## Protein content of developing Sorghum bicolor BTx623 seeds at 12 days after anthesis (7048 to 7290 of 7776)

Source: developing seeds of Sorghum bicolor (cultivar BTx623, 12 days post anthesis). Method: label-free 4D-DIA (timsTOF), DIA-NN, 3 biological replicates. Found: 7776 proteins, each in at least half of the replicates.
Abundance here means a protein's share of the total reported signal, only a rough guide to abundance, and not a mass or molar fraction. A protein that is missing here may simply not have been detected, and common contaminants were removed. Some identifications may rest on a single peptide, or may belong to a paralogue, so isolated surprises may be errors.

Putative rRNA methyltransferase (SORBI_3009G235200) [C5YVX0]: 5.6 ppm; NAD-dependent epimerase/dehydratase domain-containing protein (SORBI_3002G249900) [A0A1B6QDC1]: 5.6 ppm; Metallo-beta-lactamase domain-containing protein (SORBI_3002G181700) [A0A1W0W4Q8]: 5.6 ppm; RNA polymerase II subunit A C-terminal domain phosphatase SSU72 (SORBI_3008G051100) [C5YSM7]: 5.6 ppm; DUF632 domain-containing protein (SORBI_3005G180900) [C5Y5X9]: 5.6 ppm; 4-hydroxy-7-methoxy-3-oxo-3,4-dihydro-2H-1,4-benzoxazin-2-yl glucosidebeta-D-glucosidase (SORBI_3003G332700) [A0A1B6Q6Q3]: 5.6 ppm; Myosin-6 (SORBI_3001G002200) [C5WRU7]: 5.6 ppm; GST N-terminal domain-containing protein (SORBI_3006G091300) [C5Y955]: 5.6 ppm; Transmembrane protein (SORBI_3002G262200) [C5X5C7]: 5.6 ppm; 3-ketoacyl-CoA synthase (SORBI_3001G221900) [C5WYI0]: 5.6 ppm; Anaphase-promoting complex subunit 7 (SORBI_3009G045000) [A0A1B6P6G3]: 5.5 ppm; DUF647 domain-containing protein (SORBI_3001G457300) [C5WST6]: 5.5 ppm; G domain-containing protein (SORBI_3010G012100) [C5Z2T4]: 5.5 ppm; CFA20 domain-containing protein (SORBI_3002G260400) [C5X5B0]: 5.5 ppm; Mediator of RNA polymerase II transcription subunit 33A (SORBI_3002G419800) [C5X5N5]: 5.5 ppm; Ribosomal protein S11 (SORBI_3009G222900) [A0A1B6P9V1]: 5.5 ppm; Uncharacterized protein (SORBI_3002G268000) [A0A1B6QDM5]: 5.5 ppm; Pectinesterase (SORBI_3006G086900) [C5Y8S2]: 5.5 ppm; Uncharacterized protein (SORBI_3006G244900) [C5Y9G2]: 5.5 ppm; Esterase (SORBI_3003G019700) [C5XL17]: 5.5 ppm; VWFA domain-containing protein (SORBI_3002G373600) [A0A1W0W7D6]: 5.5 ppm; Actin-related protein 2/3 complex subunit 3 (SORBI_3004G103600) [A0A1Z5RLY3]: 5.5 ppm; S-acyltransferase (SORBI_3010G205800) [C5Z6Q1]: 5.5 ppm; C3H1-type domain-containing protein (SORBI_3006G055200) [C5YEW2]: 5.5 ppm; tRNA (guanine-N(7)-)-methyltransferase non-catalytic subunit (SORBI_3001G091900) [C5X165]: 5.5 ppm; Alpha/beta hydrolase fold-3 domain-containing protein (SORBI_3003G392200) [A0A1W0W100]: 5.5 ppm; Uncharacterized protein (SORBI_3001G090000) [C5X150]: 5.5 ppm; Uncharacterized protein (SORBI_3003G239700) [A0A1W0VYP9]: 5.5 ppm; Myb-like domain-containing protein (SORBI_3006G058400) [A0A1B6PKF9]: 5.5 ppm.
Bowman-Birk serine protease inhibitors family domain-containing protein (SORBI_3010G011300) [A0A194YGQ4]: 5.5 ppm; Uncharacterized protein (SORBI_3006G251900) [A0A1Z5RFY4]: 5.5 ppm; Uncharacterized protein (SORBI_3008G188200) [A0A1Z5R7M3]: 5.5 ppm; ThiC-associated domain-containing protein (SORBI_3001G138000) [C5WPN8]: 5.5 ppm; Calcium-transporting ATPase (SORBI_3008G014100) [C5YQK4]: 5.5 ppm; Plastid lipid-associated protein/fibrillin conserved domain-containing protein (SORBI_3001G198100) [C5WWA4]: 5.4 ppm; CMP-sialic acid transporter (SORBI_3007G096800) [A0A1B6PGP6]: 5.4 ppm; Fe-S cluster assembly factor HCF101, chloroplastic (SORBI_3006G010900) [C5YBS0]: 5.4 ppm; RCC1-like domain-containing protein (SORBI_3002G043800) [C5XAA4]: 5.4 ppm; Uncharacterized protein (SORBI_3009G068600) [C5YU82]: 5.4 ppm; BED-type domain-containing protein (SORBI_3002G297200) [C5X8E5]: 5.4 ppm; MHD domain-containing protein (SORBI_3008G113500) [C5YP87]: 5.4 ppm; Cyclin-like domain-containing protein (SORBI_3002G335900) [C5XBH5]: 5.4 ppm; PHD finger protein ALFIN-LIKE (SORBI_3002G371000) [C5XDY7]: 5.4 ppm; histidine--tRNA ligase (SORBI_3002G140000) [A0A1B6QB52]: 5.4 ppm; DRBM domain-containing protein (SORBI_3008G009600) [A0A1B6PAS0]: 5.4 ppm, seen in 2 of 3; Uncharacterized protein (SORBI_3003G082000) [C5XQS0]: 5.4 ppm, seen in 2 of 3; CRAL-TRIO domain-containing protein (SORBI_3003G121800) [C5XGI0]: 5.4 ppm; Auxin response factor (SORBI_3006G262100) [A0A1B6PP06]: 5.4 ppm; Peptidyl-prolyl cis-trans isomerase (SORBI_3003G099400) [C5XEW1]: 5.4 ppm, seen in 2 of 3; Cytochrome b5 heme-binding domain-containing protein (SORBI_3007G118400) [C5YKM1]: 5.4 ppm; X8 domain-containing protein (SORBI_3001G334900) [C5WWI8]: 5.3 ppm; Uncharacterized protein (SORBI_3001G376900) [A0A1Z5S9N8]: 5.3 ppm; D-isomer specific 2-hydroxyacid dehydrogenase NAD-binding domain-containing protein (SORBI_3006G005200) [C5YBL2]: 5.3 ppm; MIR domain-containing protein (SORBI_3007G117500) [C5YKL4]: 5.3 ppm; Clu domain-containing protein (SORBI_3002G118200) [C5X4F6]: 5.3 ppm; AAA+ ATPase domain-containing protein (SORBI_3010G182000) [C5Z5K6]: 5.3 ppm; Uncharacterized protein (SORBI_3001G261444) [A0A109NDJ2]: 5.3 ppm; EF-hand domain-containing protein (SORBI_3004G108100) [A0A194YNZ3]: 5.3 ppm.
Alpha/beta hydrolase fold-3 domain-containing protein (SORBI_3001G435000) [C5WQW5]: 5.3 ppm; RRM domain-containing protein (SORBI_3002G386400) [C5X377]: 5.3 ppm; non-specific serine/threonine protein kinase (SORBI_3001G446400) [A0A1B6QPI7]: 5.3 ppm; DNA polymerase delta subunit 3 (SORBI_3003G025600) [C5XL75]: 5.3 ppm; DNA topoisomerase (SORBI_3002G254800) [C5X4M3]: 5.3 ppm; PABS domain-containing protein (SORBI_3010G153900) [A0A194YJG7]: 5.3 ppm; Protein CHLOROPLAST ENHANCING STRESS TOLERANCE, chloroplastic (SORBI_3003G324700) [A0A1B6Q6K8]: 5.3 ppm; Esterase (SORBI_3004G111100) [C5XZ43]: 5.3 ppm; Protein kinase domain-containing protein (SORBI_3006G054700) [A0A1Z5RCH9]: 5.3 ppm, seen in 2 of 3; FAF domain-containing protein (SORBI_3005G199300) [A0A1B6PTM0]: 5.3 ppm, seen in 2 of 3; Uncharacterized protein (SORBI_3004G358301) [A0A1Z5RQJ0]: 5.3 ppm; Uncharacterized protein (SORBI_3007G209000) [C5YIQ9]: 5.3 ppm; Cyanobacterial aminoacyl-tRNA synthetase CAAD domain-containing protein (SORBI_3007G134100) [C5YL53]: 5.2 ppm, seen in 2 of 3; F-box domain-containing protein (SORBI_3006G276200) [C5YB13]: 5.2 ppm; Subtilisin-like protease (SORBI_3001G170700) [A0A1B6QJE8]: 5.2 ppm; Protein CHUP1, chloroplastic (SORBI_3003G197300) [C5XNU2]: 5.2 ppm; Uncharacterized protein (SORBI_3003G423900) [C5XHT9]: 5.2 ppm; PTM/DIR17-like Tudor domain-containing protein (SORBI_3003G347560) [A0A120GUM0]: 5.2 ppm; Alpha kafirin (SORBI_3005G193700) [A0A1B6PTI3]: 5.2 ppm; START domain-containing protein (SORBI_3001G281100) [C5WQL1]: 5.2 ppm; RIN4 pathogenic type III effector avirulence factor Avr cleavage site domain-containing protein (SORBI_3001G013000) [A0A1B6QGS5]: 5.2 ppm; Methyltransferase type 11 domain-containing protein (SORBI_3010G029000) [C5Z3R5]: 5.2 ppm; tRNA pseudouridine synthase (SORBI_3010G219000) [A0A1W0VU61]: 5.2 ppm; Citrate transporter-like domain-containing protein (SORBI_3004G350000) [C5XW09]: 5.2 ppm; DWNN domain-containing protein (SORBI_3001G241100) [A0A1Z5S7L9]: 5.2 ppm; Protein kinase domain-containing protein (SORBI_3002G074000) [C5XCR1]: 5.2 ppm; Proteasome subunit beta (SORBI_3004G066800) [C5XWW6]: 5.2 ppm; Protein kinase domain-containing protein (SORBI_3005G005700) [C5Y312]: 5.2 ppm; Uncharacterized protein (SORBI_3010G007200) [A0A1W0VQZ2]: 5.2 ppm.
Proteasome assembly chaperone 4 (SORBI_3008G062000) [A0A219D8D7]: 5.2 ppm; Uncharacterized protein (SORBI_3003G381000) [C5XEN3]: 5.2 ppm; glycine--tRNA ligase (SORBI_3010G002000) [C5Z231]: 5.2 ppm; HECT-type E3 ubiquitin transferase (SORBI_3009G166300) [A0A1B6P8W2]: 5.2 ppm, seen in 2 of 3; RNA helicase (SORBI_3009G254100) [A0A1B6PAE7]: 5.2 ppm; non-specific serine/threonine protein kinase (SORBI_3001G524200) [C5X017]: 5.2 ppm; Equilibrative nucleoside transporter 1 (SORBI_3007G073700) [C5YIH8]: 5.2 ppm; NAC domain-containing protein (SORBI_3009G086800) [C5YV73]: 5.1 ppm; Calponin-homology (CH) domain-containing protein (SORBI_3001G122900) [A0A1B6QIL2]: 5.1 ppm; Thioredoxin domain-containing protein (SORBI_3001G393300) [A0A1B6QNN0]: 5.1 ppm; PhoD-like phosphatase metallophosphatase domain-containing protein (SORBI_3004G198800) [C5XWF9]: 5.1 ppm; DNA polymerase (SORBI_3004G049200) [C5XVE8]: 5.1 ppm; Uncharacterized protein (SORBI_3008G047600) [C5YSA4]: 5.1 ppm; Uncharacterized protein (SORBI_3006G211200) [C5YFN4]: 5.1 ppm; Vacuolar cation/proton exchanger (SORBI_3003G184800) [A0A1W0VY02]: 5.1 ppm; RRM domain-containing protein (SORBI_3002G271400) [A0A1B6QDQ3]: 5.1 ppm; BTB domain-containing protein (SORBI_3010G222400) [C5Z7P2]: 5.1 ppm, seen in 2 of 3; Uncharacterized protein (SORBI_3007G209100) [C5YIR0]: 5.1 ppm; SKP1 component dimerisation domain-containing protein (SORBI_3001G539500) [C5WMQ7]: 5.1 ppm; non-specific serine/threonine protein kinase (SORBI_3006G262400) [C5YA53]: 5.1 ppm; DUF3615 domain-containing protein (SORBI_3004G033700) [A0A1Z5RKR9]: 5.1 ppm; Thiol-disulfide oxidoreductase DCC (SORBI_3010G097400) [C5Z7H0]: 5.1 ppm; Peptidase A1 domain-containing protein (SORBI_3002G367900) [C5XDV5]: 5.1 ppm, seen in 2 of 3; GTD-binding domain-containing protein (SORBI_3001G227500) [A0A1Z5S6W7]: 5.1 ppm; SAM-dependent MTase DRM-type domain-containing protein (SORBI_3009G032200) [A0A1B6P6E5]: 5.1 ppm; AtPDCT1/2 transmembrane domain-containing protein (SORBI_3010G187100) [A0A194YK21]: 5.1 ppm; TCHQD class glutathione S-transferase (SORBI_3006G085100) [C5Y8Q6]: 5 ppm; Plant bHLH transcription factor ACT-like domain-containing protein (SORBI_3006G259800) [A0A1B6PNZ2]: 5 ppm; Protease Do-like PDZ domain-containing protein (SORBI_3009G139200) [A0A1Z5R3S1]: 5 ppm.
RRM domain-containing protein (SORBI_3006G211100) [C5YFN2]: 5 ppm; Magnesium transporter (SORBI_3001G095000) [C5X189]: 5 ppm; NADH kinase (SORBI_3002G176800) [C5XAJ6]: 5 ppm; Uncharacterized protein (SORBI_3005G087100) [C5Y7U3]: 5 ppm; Mediator of RNA polymerase II transcription subunit 9 (SORBI_3006G267300) [C5YAI9]: 5 ppm; 3-oxoacyl-[acyl-carrier-protein] synthase, mitochondrial (SORBI_3004G080200) [A0A194YNB6]: 5 ppm; SANT domain-containing protein (SORBI_3001G373900) [C5X0L7]: 5 ppm; ADP-ribosylation factor (SORBI_3003G332401) [A0A1W0W048]: 5 ppm; SF4 helicase domain-containing protein (SORBI_3010G224700) [A0A194YKT5]: 4.9 ppm; Laccase (SORBI_3004G236000) [C5XYR2]: 4.9 ppm; Galactinol--sucrose galactosyltransferase (SORBI_3005G210100) [C5Y7K3]: 4.9 ppm; Uncharacterized protein (SORBI_3001G136000) [A0A1Z5S5I0]: 4.9 ppm; IAA-alanine resistance protein 1 (SORBI_3007G153500) [C5YM74]: 4.9 ppm; Uncharacterized protein (SORBI_3004G214200) [C5XXM6]: 4.9 ppm; Drought induced 19 protein type zinc-binding domain-containing protein (SORBI_3009G231300) [C5YVI8]: 4.9 ppm; Protein CHROMATIN REMODELING 5 (SORBI_3002G404700) [A0A1B6QG41]: 4.9 ppm; Guanylate kinase 1 (SORBI_3008G112600) [A0A1B6PCY5]: 4.9 ppm; phosphoenolpyruvate carboxylase (SORBI_3010G160700) [C5Z451]: 4.9 ppm, seen in 2 of 3; CBS domain-containing protein (SORBI_3008G052900) [C5YSP4]: 4.9 ppm; CNNM transmembrane domain-containing protein (SORBI_3001G139900) [A0A1Z5S5W9]: 4.9 ppm; BZIP domain-containing protein (SORBI_3008G067900) [A0A1B6PC57]: 4.9 ppm; MBD domain-containing protein (SORBI_3009G132800) [C5YXQ2]: 4.9 ppm; Ribosomal RNA small subunit methyltransferase NEP1 (SORBI_3004G296600) [C5XRZ6]: 4.9 ppm; YTH domain-containing family protein (SORBI_3006G208800) [A0A1B6PN10]: 4.9 ppm; Knottin scorpion toxin-like domain-containing protein (SORBI_3004G316200) [A0A194YSN5]: 4.9 ppm; Uncharacterized protein (SORBI_3003G248500) [C5XFY8]: 4.9 ppm; 3-beta hydroxysteroid dehydrogenase/isomerase domain-containing protein (SORBI_3010G195701) [A0A1W0VTZ5]: 4.9 ppm; Uncharacterized protein (SORBI_3001G058500) [C5WX85]: 4.9 ppm; J domain-containing protein (SORBI_3006G049900) [A0A1B6PK99]: 4.9 ppm.
Gamma-tubulin complex component (SORBI_3009G049200) [C5Z0H7]: 4.9 ppm; Dynamin-type G domain-containing protein (SORBI_3001G430500) [C5WQ89]: 4.9 ppm; Amine oxidase domain-containing protein (SORBI_3003G274600) [C5XI79]: 4.9 ppm; Glycerol-3-phosphate dehydrogenase [NAD(+)] (SORBI_3003G326800) [C5XMH4]: 4.9 ppm; DUF1279 domain-containing protein (SORBI_3006G074500) [C5YG99]: 4.9 ppm; Serine aminopeptidase S33 domain-containing protein (SORBI_3002G341600) [C5XBM4]: 4.8 ppm; Magnesium transporter (SORBI_3001G135100) [A0A1Z5S5I5]: 4.8 ppm; SWI/SNF complex subunit SWI3C (SORBI_3005G064000) [A0A1Z5RGY6]: 4.8 ppm; Mini-chromosome maintenance complex-binding protein (SORBI_3003G055600) [C5XNI6]: 4.8 ppm; non-specific serine/threonine protein kinase (SORBI_3005G046500) [A0A1B6PQ54]: 4.8 ppm; Embryo defective 2735 (SORBI_3009G014500) [C5YYK1]: 4.8 ppm; Selenoprotein H (SORBI_3001G158000) [C5WR92]: 4.8 ppm; JmjC domain-containing protein (SORBI_3003G312500) [C5XLK9]: 4.8 ppm; RWD domain-containing protein (SORBI_3005G158300) [C5Y4U7]: 4.8 ppm; PRLI-interacting factor A (SORBI_3004G358500) [C5XWT2]: 4.8 ppm; Pentacotripeptide-repeat region of PRORP domain-containing protein (SORBI_3001G203600) [C5WWG1]: 4.8 ppm; Uncharacterized protein (SORBI_3002G090800) [A0A1B6QA14]: 4.8 ppm; UspA domain-containing protein (SORBI_3001G363100) [C5WZK1]: 4.8 ppm; Ribosomal protein L30 ferredoxin-like fold domain-containing protein (SORBI_3007G184400) [C5YH93]: 4.8 ppm; PPPDE domain-containing protein (SORBI_3004G341800) [C5XVT5]: 4.8 ppm; C2 domain-containing protein (SORBI_3010G091300) [A0A1W0VS36]: 4.8 ppm; Mediator complex subunit Med12 domain-containing protein (SORBI_3001G540400) [C5WMR6]: 4.7 ppm; SWIRM domain-containing protein (SORBI_3001G316700) [C5WUG8]: 4.7 ppm; Mitochondrial import inner membrane translocase subunit TIM22 (SORBI_3001G471500) [C5WUQ4]: 4.7 ppm; Uncharacterized protein (SORBI_3001G198900) [C5WWB2]: 4.7 ppm; Uncharacterized protein (SORBI_3003G295300) [C5XK34]: 4.7 ppm; GDSL esterase/lipase (SORBI_3003G238900) [C5XF75]: 4.7 ppm; C2HC zinc finger plants domain-containing protein (SORBI_3004G047700) [C5XVD4]: 4.7 ppm; Pectinesterase inhibitor domain-containing protein (SORBI_3010G261000) [A0A194YLI0]: 4.7 ppm.
BolA protein (SORBI_3004G225500) [C5XY74]: 4.7 ppm; PRA1 family protein (SORBI_3001G055600) [C5WX57]: 4.7 ppm; Amine oxidase domain-containing protein (SORBI_3006G220200) [C5YG61]: 4.7 ppm, seen in 2 of 3; Protein HGH1 homolog (SORBI_3001G252500) [C5WM73]: 4.7 ppm; U-box domain-containing protein (SORBI_3009G153200) [A0A1B6P903]: 4.7 ppm; Subtilisin-like protease (SORBI_3002G161200) [C5X8Y6]: 4.6 ppm; Acyl-[acyl-carrier-protein] desaturase (SORBI_3001G280700) [A0A1B6QLK5]: 4.6 ppm; Fe2OG dioxygenase domain-containing protein (SORBI_3010G059800) [C5Z5D3]: 4.6 ppm; Early nodulin (SORBI_3010G031100) [C5Z3T4]: 4.6 ppm; Mitochondrial import receptor subunit TOM7-1 (SORBI_3003G286100) [A0A1B6Q5X2]: 4.6 ppm, seen in 2 of 3; FLZ-type domain-containing protein (SORBI_3002G049600) [C5XAF0]: 4.6 ppm; Sulfotransferase (SORBI_3003G437300) [A0A1W0W1K8]: 4.6 ppm; Uncharacterized protein (SORBI_3005G004200) [A0A1Z5RG11]: 4.6 ppm, seen in 2 of 3; Mediator of RNA polymerase II transcription subunit 30 (SORBI_3006G051900) [A0A1B6PKB3]: 4.6 ppm; Transmembrane 9 superfamily member (SORBI_3010G210300) [C5Z6U6]: 4.6 ppm; Germin-like protein (SORBI_3003G427700) [C5XHX2]: 4.6 ppm; Myosin2 (SORBI_3004G344901) [A0A1Z5RQC4]: 4.6 ppm; Rab3 GTPase-activating protein catalytic subunit (SORBI_3001G404600) [A0A1B6QQA1]: 4.5 ppm; Selenoprotein F (SORBI_3003G386100) [C5XES9]: 4.5 ppm; DUF2062 domain-containing protein (SORBI_3009G156500) [C5YYU4]: 4.5 ppm; Membrane insertase YidC/Oxa/ALB C-terminal domain-containing protein (SORBI_3001G015500) [A0A1B6QGV0]: 4.5 ppm, seen in 2 of 3; Uncharacterized protein (SORBI_3007G062500) [C5YHY0]: 4.5 ppm; Uncharacterized protein (SORBI_3004G043600) [C5XUR1]: 4.5 ppm; Monocopper oxidase-like protein SKU5 (SORBI_3001G199400) [C5WWB7]: 4.5 ppm; CID domain-containing protein (SORBI_3008G018900) [C5YQP0]: 4.5 ppm, seen in 2 of 3; Carboxypeptidase (SORBI_3006G005900) [C5YBM1]: 4.5 ppm; protein-serine/threonine phosphatase (SORBI_3007G078000) [A0A1B6PGB6]: 4.5 ppm; Uncharacterized protein (SORBI_3001G120100) [A0A1B6QIK0]: 4.5 ppm; adenylate kinase (SORBI_3008G084600) [C5YU10]: 4.5 ppm.
Metallothionein-like protein (SORBI_3005G228700) [C5Y8K6]: 4.5 ppm; RRM domain-containing protein (SORBI_3007G034400) [C5YN17]: 4.5 ppm; E3 ubiquitin-protein ligase PRT1 (SORBI_3004G218300) [A0A194YQZ7]: 4.5 ppm; ABC transporter domain-containing protein (SORBI_3001G391200) [C5X1V1]: 4.5 ppm; Uncharacterized protein (SORBI_3003G068600) [A0A1B6Q1P9]: 4.5 ppm; Peroxidase (SORBI_3002G416900) [C5X5K9]: 4.5 ppm, seen in 2 of 3; Xyloglucan endotransglucosylase/hydrolase (SORBI_3010G246700) [C5Z8T5]: 4.5 ppm, seen in 2 of 3; DUF1764 domain-containing protein (SORBI_3001G124400) [C5WNU0]: 4.4 ppm; Glycosyltransferase (SORBI_3004G191000) [C5XVQ6]: 4.4 ppm, seen in 2 of 3; Uncharacterized protein (SORBI_3007G193900) [A0A1B6PIM1]: 4.4 ppm; RNA helicase (SORBI_3004G174200) [A0A194YRD2]: 4.4 ppm; Uncharacterized protein (SORBI_3004G210800) [A0A1Z5RPH3]: 4.4 ppm, seen in 2 of 3; Lipid-binding serum glycoprotein C-terminal domain-containing protein (SORBI_3010G130200) [C5Z1L3]: 4.4 ppm; RRM domain-containing protein (SORBI_3002G228900) [A0A1B6QCZ3]: 4.4 ppm, seen in 2 of 3; Uncharacterized protein (SORBI_3003G258400) [A0A1B6Q5C4]: 4.4 ppm; Uncharacterized protein (SORBI_3006G003100) [C5YB98]: 4.4 ppm; Uncharacterized protein (SORBI_3005G122300) [C5Y2P0]: 4.4 ppm; Uncharacterized protein (SORBI_3005G014300) [A0A1B6PPM1]: 4.4 ppm; AtC3H23-like CCCH zinc finger domain-containing protein (SORBI_3002G409300) [A0A1W0W7S1]: 4.4 ppm; ABC transporter domain-containing protein (SORBI_3003G017100) [A0A1B6Q0V5]: 4.4 ppm; Peroxisomal membrane protein PMP22 (SORBI_3004G097200) [C5XYG8]: 4.4 ppm; NADP-dependent oxidoreductase domain-containing protein (SORBI_3003G221800) [C5XR27]: 4.4 ppm; Protein kinase domain-containing protein (SORBI_3001G108400) [C5WM39]: 4.4 ppm; Pyruvate kinase (SORBI_3001G140700) [C5WPQ9]: 4.4 ppm; Molybdenum cofactor sulfurase (SORBI_3010G224000) [A0A194YKW4]: 4.3 ppm; FAD-binding domain-containing protein (SORBI_3001G500200) [C5WXU4]: 4.3 ppm, seen in 2 of 3; Chromo domain-containing protein (SORBI_3001G516800) [A0A1Z5SBJ8]: 4.3 ppm; Uncharacterized protein (SORBI_3001G531500) [C5X104]: 4.3 ppm; Aminotransferase class V domain-containing protein (SORBI_3001G078100) [C5WZA1]: 4.3 ppm.
NADH:flavin oxidoreductase/NADH oxidase N-terminal domain-containing protein (SORBI_3010G084300) [C5Z6J5]: 4.3 ppm, seen in 2 of 3; Kinesin motor domain-containing protein (SORBI_3006G084300) [C5Y8P9]: 4.3 ppm; rRNA-processing protein EFG1 (SORBI_3001G056200) [C5WX64]: 4.3 ppm; CHORD domain-containing protein (SORBI_3004G167100) [A0A194YQ38]: 4.3 ppm; Uncharacterized protein (SORBI_3002G143300) [A0A1B6QB73]: 4.3 ppm, seen in 2 of 3; Negatively light-regulated protein (SORBI_3002G426700) [A0A1B6QGG6]: 4.3 ppm; TLDc domain-containing protein (SORBI_3008G041700) [C5YS57]: 4.3 ppm; Uncharacterized protein (SORBI_3002G193400) [A0A1B6QCB9]: 4.3 ppm; THIF-type NAD/FAD binding fold domain-containing protein (SORBI_3010G103200) [A0A194YIB1]: 4.3 ppm; Protein kinase domain-containing protein (SORBI_3001G196800) [A0A1B6QJU8]: 4.3 ppm; cysteine dioxygenase (SORBI_3003G302200) [A0A1B6Q667]: 4.2 ppm.